# mapZ, Mid-cell-anchored protein Z, Streptococcus pneumoniae

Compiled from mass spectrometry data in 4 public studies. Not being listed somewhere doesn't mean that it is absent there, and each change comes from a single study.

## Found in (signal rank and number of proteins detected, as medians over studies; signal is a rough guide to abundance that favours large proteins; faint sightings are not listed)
* cultured cells | no. 500 of 1200 (2 studies, 500 to 510)

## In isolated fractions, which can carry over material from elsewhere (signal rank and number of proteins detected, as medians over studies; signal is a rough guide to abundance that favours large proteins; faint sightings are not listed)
* cultured cells, extracellular vesicles | no. 170 of 660 (1 study)

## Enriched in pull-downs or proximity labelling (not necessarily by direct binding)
* anti-FLAG pull-downs from formaldehyde-crosslinked Streptococcus pneumoniae D39 cells grown in BHI medium | GpsB-FLAG pull-down vs untagged wild-type mock pull-down | 18x (n=3)